Hepatocyte growth factor activator serine protease (HGFAC), Macaca mulatta

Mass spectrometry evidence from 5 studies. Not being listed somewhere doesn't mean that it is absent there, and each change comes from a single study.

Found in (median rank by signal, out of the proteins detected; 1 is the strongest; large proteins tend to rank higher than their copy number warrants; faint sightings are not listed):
- cerebrospinal fluid | rank 280 of 750 (1 study)
- seminal plasma | rank 930 of 1600 (1 study)
- femoral artery | rank 2100 of 3500 (1 study)
- aortic arch | rank 2600 of 4800 (1 study)
- uterus | rank 2700 of 4800 (1 study)
- carotid artery | rank 2700 of 4500 (1 study)
- kidney | rank 3500 of 5900 (1 study)
- thyroid gland | rank 3400 of 5000 (1 study)
- cecum | rank 4000 of 6500 (1 study)
- stomach | rank 4200 of 6600 (1 study)
- adrenal gland | rank 4600 of 7100 (1 study)

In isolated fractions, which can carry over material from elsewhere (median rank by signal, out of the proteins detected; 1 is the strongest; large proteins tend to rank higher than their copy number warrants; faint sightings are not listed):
- blood plasma, depleted of abundant proteins | rank 69 of 300 (1 study)
- amniotic fluid, depleted of abundant proteins | rank 230 of 1300 (1 study)

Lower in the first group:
- gestation day 110 vs day 85 — albumin-depleted amniotic fluid from pregnant rhesus macaques — 1.7× (n=7)
- gestation day 135 vs day 85 — albumin-depleted amniotic fluid from pregnant rhesus macaques — 1.7× (n=7)